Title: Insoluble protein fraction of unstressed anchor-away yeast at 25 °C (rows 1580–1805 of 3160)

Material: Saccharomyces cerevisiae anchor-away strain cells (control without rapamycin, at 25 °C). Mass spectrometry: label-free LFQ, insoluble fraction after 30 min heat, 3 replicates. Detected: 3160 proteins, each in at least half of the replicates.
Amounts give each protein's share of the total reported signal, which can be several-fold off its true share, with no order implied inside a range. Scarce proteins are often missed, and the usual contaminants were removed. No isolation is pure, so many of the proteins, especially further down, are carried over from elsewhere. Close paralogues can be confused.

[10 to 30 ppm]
Gene name,Accession,Protein
ADE17,P38009,Bifunctional purine biosynthesis protein ADE17
AIM14,P53109,Probable metalloreductase AIM14
AIM46,P38885,"Altered inheritance of mitochondria protein 46, mitochondrial"
AIP1,P46680,Actin-interacting protein 1
AMS1,P22855,Alpha-mannosidase
APN1,P22936,Apurinic-apyrimidinic endonuclease 1
ARC18,Q05933,Actin-related protein 2/3 complex subunit 3
ARC19,P33204,Actin-related protein 2/3 complex subunit 4
ARD1,P07347,N-terminal acetyltransferase A complex catalytic subunit ARD1
ARG8,P18544,"Acetylornithine aminotransferase, mitochondrial"
ARI1,P53111,NADPH-dependent aldehyde reductase ARI1
ASK10,P48361,Activator of SKN7 protein 10
ATG33,Q06485,Autophagy-related protein 33
ATM1,P40416,"Iron-sulfur clusters transporter ATM1, mitochondrial"
AVT3,P36062,Vacuolar amino acid transporter 3
BCP1,Q06338,Protein BCP1
BNI1,P41832,Protein BNI1
BUD23,P25627,18S rRNA (guanine(1575)-N(7))-methyltransferase
CBK1,P53894,Serine/threonine-protein kinase CBK1
CBP4,P37267,Assembly factor CBP4
CDC31,P06704,Cell division control protein 31
CDC36,P06100,General negative regulator of transcription subunit 2
CDC50,P25656,Phospholipid-transporting ATPase accessory subunit CDC50
CEX1,Q12453,Cytoplasmic export protein 1
CKB2,P38930,Casein kinase II subunit beta'
COT1,P32798,Vacuolar zinc transporter COT1
CPA1,P07258,Carbamoyl phosphate synthase arginine-specific small chain
CPR5,P35176,Peptidyl-prolyl cis-trans isomerase D
CRN1,Q06440,Coronin-like protein
CUE2,P36075,Endonuclease CUE2
CUE4,Q04201,CUE domain-containing protein CUE4
CUE5,Q08412,Ubiquitin-binding protein CUE5
CYC8,P14922,General transcriptional corepressor CYC8
CYT2,Q00873,Holocytochrome-c1 synthase
DCS1,Q06151,m7GpppX diphosphatase
DFG5,Q05031,"Mannan endo-1,6-alpha-mannosidase DFG5"
DGK1,Q12382,CTP-dependent diacylglycerol kinase 1
DJP1,P40564,DnaJ-like protein 1
DUT1,P33317,Deoxyuridine 5'-triphosphate nucleotidohydrolase
ERG24,P32462,Delta(14)-sterol reductase ERG24
ERG29,P40207,Ergosterol biosynthesis protein 29
ERP4,Q12450,Protein ERP4
ERV2,Q12284,FAD-linked sulfhydryl oxidase ERV2
ERV41,Q04651,ER-derived vesicles protein ERV41
EXO84,P38261,Exocyst complex component EXO84
FAR8,Q05040,Factor arrest protein 8
FET4,P40988,Low-affinity Fe(2+) transport protein
FIS1,P40515,Mitochondrial fission 1 protein
FRD1,P32614,Fumarate reductase 1
FRE4,P53746,Ferric reductase transmembrane component 4
FRT1,Q99332,Protein HPH1
FUN30,P31380,ATP-dependent helicase FUN30
FUS3,P16892,Mitogen-activated protein kinase FUS3
GAA1,P39012,GPI transamidase component GAA1
GAB1,P41733,GPI transamidase component GAB1
GAD1,Q04792,Glutamate decarboxylase
GAP1,P19145,General amino-acid permease GAP1
GCD14,P46959,tRNA (adenine(58)-N(1))-methyltransferase catalytic subunit TRM61
GCN2,P15442,eIF-2-alpha kinase GCN2
GCV1,P48015,"Aminomethyltransferase, mitochondrial"
GNT1,Q12096,Glucose N-acetyltransferase 1
GPP2,P40106,Glycerol-1-phosphate phosphohydrolase 2
GTS1,P40956,Protein GTS1
GUP1,P53154,Membrane-bound O-acyltransferase GUP1
HEM2,P05373,Delta-aminolevulinic acid dehydratase
HIP1,P06775,Histidine permease
HMF1,P40037,Protein HMF1
HRK1,Q08732,Serine/threonine-protein kinase HRK1
HRT1,Q08273,RING-box protein HRT1
HYR1,P40581,Glutathione peroxidase-like peroxiredoxin HYR1
IMG2,P25642,Large ribosomal subunit protein mL49
IMH1,Q06704,Golgin IMH1
INH1,P01097,"F(1)-ATPase inhibitor IF(1), mitochondrial"
INP54,Q08227,"Phosphatidylinositol 4,5-bisphosphate 5-phosphatase INP54"
IPI1,P38803,Pre-rRNA-processing protein IPI1
KAP104,P38217,Importin subunit beta-2
KEL3,Q08979,Kelch repeat-containing protein 3
KOG1,P38873,Target of rapamycin complex 1 subunit KOG1
KTI12,P34253,Protein KTI12
KTR4,P38131,Probable mannosyltransferase KTR4
KTR7,P40504,Probable mannosyltransferase KTR7
LHS1,P36016,Heat shock protein 70 homolog LHS1
LSM6,Q06406,LSM complex subunit LSM6
LST8,P41318,Target of rapamycin complex subunit LST8
MDG1,P53885,Signal transduction protein MDG1
MGM1,P32266,"Dynamin-like GTPase MGM1, mitochondrial"
MNS1,P32906,"Endoplasmic reticulum mannosyl-oligosaccharide 1,2-alpha-mannosidase"
MOT1,P32333,TATA-binding protein-associated factor MOT1
MPH1,P40562,ATP-dependent DNA helicase MPH1
MRP13,P12686,Small ribosomal subunit protein mS27
MRP20,P32387,Large ribosomal subunit protein uL23m
MRPL25,P23369,Large ribosomal subunit protein mL59
MRPL31,P14063,Large ribosomal subunit protein mL60
MRPL51,Q06090,Large ribosomal subunit protein mL43
MRPL6,P32904,Large ribosomal subunit protein uL6m
MRPS5,P33759,Small ribosomal subunit protein uS5m
MRPS8,Q03799,Small ribosomal subunit protein uS8m
MSC6,Q08818,"Meiotic sister-chromatid recombination protein 6, mitochondrial"
MYO1,P08964,Myosin-1
MYO4,P32492,Myosin-4
NAB3,P38996,Nuclear polyadenylated RNA-binding protein 3
NAT2,P37293,Putative N-terminal acetyltransferase 2
NBA1,Q08229,Protein NBA1
NBR9,Q08954,Endonuclease NBR9
NCS2,P53923,Cytoplasmic tRNA 2-thiolation protein 2
NMA111,P53920,Pro-apoptotic serine protease NMA111
NPA3,P47122,GPN-loop GTPase 1
NPL4,P33755,Nuclear protein localization protein 4
NTH1,P32356,Cytosolic neutral trehalase
NUP1,P20676,Nucleoporin NUP1
NVJ1,P38881,Nucleus-vacuole junction protein 1
ODC1,Q03028,Mitochondrial 2-oxodicarboxylate carrier 1
OMS1,Q06668,"Methyltransferase OMS1, mitochondrial"
ORM2,Q06144,Protein ORM2
ORT1,Q12375,Mitochondrial ornithine transporter 1
OSH6,Q02201,Oxysterol-binding protein homolog 6
PAF1,P38351,RNA polymerase II-associated protein 1
PBP2,P38151,PAB1-binding protein 2
PET123,P17558,Small ribosomal subunit protein mS26
PHO13,P19881,4-nitrophenylphosphatase
PHO3/PHO11,P24031,Constitutive acid phosphatase
PHO84,P25297,Inorganic phosphate transporter PHO84
PIB2,P53191,Glutamine sensor PIB2
PIM1,P36775,"Lon protease homolog, mitochondrial"
PMT6,P42934,Dolichyl-phosphate-mannose--protein mannosyltransferase 6
POL1,P13382,DNA polymerase alpha catalytic subunit A
POP2,P39008,Poly(A) ribonuclease POP2
PRC1,P00729,Carboxypeptidase Y
PRD1,P25375,Saccharolysin
PTH2,P34222,Peptidyl-tRNA hydrolase 2
PTK2,P47116,Serine/threonine-protein kinase PTK2/STK2
PUF4,P25339,Pumilio homology domain family member 4
PUN1,Q06991,Protein PUN1
PUS1,Q12211,tRNA pseudouridine synthase 1
PUS4,P48567,tRNA pseudouridine synthase 4
RAI1,P53063,Decapping nuclease RAI1
RCF1,Q03713,"Respiratory supercomplex factor 1, mitochondrial"
RDH54,P38086,DNA repair and recombination protein RDH54
REP1,P03871,Partitioning protein REP1
REP2,P03872,Partitioning protein REP2
RET3,P53600,Coatomer subunit zeta
REX4,Q08237,RNA exonuclease 4
RFT1,P38206,Man(5)GlcNAc(2)-PP-dolichol translocation protein RFT1
RGR1,P19263,Mediator of RNA polymerase II transcription subunit 14
RHO2,P06781,GTP-binding protein RHO2
RKI1,Q12189,Ribose-5-phosphate isomerase
RMD9,P53140,"RNA-binding protein RMD9, mitochondrial"
RMT2,Q03305,Protein arginine N-methyltransferase 2
RNT1,Q02555,Ribonuclease 3
RPB10,P22139,"DNA-directed RNA polymerases I, II, and III subunit RPABC5"
RPO41,P13433,"DNA-directed RNA polymerase, mitochondrial"
RPP1,P38786,Ribonuclease P/MRP protein subunit RPP1
RRP36,Q12481,rRNA biogenesis protein RRP36
RRP42,Q12277,Exosome complex component RRP42
RSC6,P25632,Chromatin structure-remodeling complex protein RSC6
RSM25,P40496,Small ribosomal subunit protein mS23
RTS1,P38903,Serine/threonine-protein phosphatase 2A 56 kDa regulatory subunit delta isoform
RTT102,P53330,Regulator of Ty1 transposition protein 102
SAM35,P14693,Sorting assembly machinery 35 kDa subunit
SCH9,P11792,Serine/threonine-protein kinase SCH9
SEC10,Q06245,Exocyst complex component SEC10
SEC3,P33332,Exocyst complex component SEC3
SED4,P25365,Putative guanine nucleotide-exchange factor SED4
SET2,P46995,"Histone-lysine N-methyltransferase, H3 lysine-36 specific"
SFM1,Q12314,Protein arginine N-methyltransferase SFM1
SGD1,Q06132,Suppressor of glycerol defect protein 1
SGV1,P23293,Serine/threonine-protein kinase BUR1
SHB17,P36136,"Sedoheptulose 1,7-bisphosphatase"
SHE2,P36068,SWI5-dependent HO expression protein 2
SIR2,P06700,NAD-dependent histone deacetylase SIR2
SKG6,P32900,Protein SKG6
SKI2,P35207,Antiviral helicase SKI2
SLF1,Q12034,Protein SLF1
SLT2,Q00772,Mitogen-activated protein kinase SLT2/MPK1
SMB1,P40018,Small nuclear ribonucleoprotein-associated protein B
SMC5,Q08204,Structural maintenance of chromosomes protein 5
SMD2,Q06217,Small nuclear ribonucleoprotein Sm D2
SMM1,P53720,tRNA-dihydrouridine(20) synthase [NAD(P)+]
SNF1,P06782,Carbon catabolite-derepressing protein kinase
SOP4,P39543,Protein SOP4
SPC1,P46965,Signal peptidase complex subunit 1
SRN2,Q99176,Protein SRN2
SWD2,P36104,COMPASS component SWD2
SWH1,P35845,Oxysterol-binding protein homolog 1
SWI3,P32591,SWI/SNF complex subunit SWI3
TAF1,P46677,Transcription initiation factor TFIID subunit 1
TAT1,P38085,Valine/tyrosine/tryptophan amino-acid permease 1
TGL1,P34163,Sterol esterase TGL1
TIM21,P53220,Mitochondrial import inner membrane translocase subunit TIM21
TOP1,P04786,DNA topoisomerase 1
TOP2,P06786,DNA topoisomerase 2
TOS1,P38288,"Probable circularly permuted 1,3-beta-glucanase TOS1"
TRM732,Q03496,tRNA (32-2'-O)-methyltransferase regulator TRM732
TRP3,P00937,Multifunctional tryptophan biosynthesis protein
TSR2,Q06672,Pre-rRNA-processing protein TSR2
TVP18,Q04767,Golgi apparatus membrane protein TVP18
TY1B-PR2/TY1B-ML1/TY1B-DR5,P0C2J0,Transposon Ty1-PR2 Gag-Pol polyprotein
UBC1,P21734,Ubiquitin-conjugating enzyme E2 1
UBX4,P54730,UBX domain-containing protein 4
URA1,P28272,Dihydroorotate dehydrogenase (fumarate)
URA6,P15700,Uridylate kinase
USA1,Q03714,U1 SNP1-associating protein 1
USE1,P53146,Protein transport protein USE1
UTH1,P36135,Probable secreted beta-glucosidase UTH1
VAR1,P02381,Small ribosomal subunit protein uS3m
VMA7,P39111,V-type proton ATPase subunit F
VPS29,P38759,Vacuolar protein sorting-associated protein 29
VPS45,P38932,Vacuolar protein sorting-associated protein 45
XDJ1,P39102,DnaJ protein homolog XDJ1
YBL029C-A,Q3E756,UPF0768 protein YBL029C-A
YBR287W,P38355,Uncharacterized transporter YBR287W
YDL086W,Q07505,Putative carboxymethylenebutenolidase
YDL157C,Q12082,"Uncharacterized protein YDL157C, mitochondrial"
YEL043W,P32618,Uncharacterized protein YEL043W
YFR006W,P43590,Uncharacterized peptidase YFR006W
YGR210C,P42942,Uncharacterized GTP-binding protein YGR210C
YGR283C,P53336,Putative methyltransferase YGR283C
YHR127W,P38833,Uncharacterized protein YHR127W
YIP4,P53093,Protein YIP4
YIP5,P53108,Protein YIP5
YLR278C,Q05854,Uncharacterized transcriptional regulatory protein YLR278C
YNL208W,P40159,Uncharacterized protein YNL208W
YNR034W-A,Q3E841,Uncharacterized protein YNR034W-A
YOS1,Q3E834,Protein transport protein YOS1
YOS9,Q99220,Protein OS-9 homolog
YPR1,Q12458,Aldehyde reductase YPR1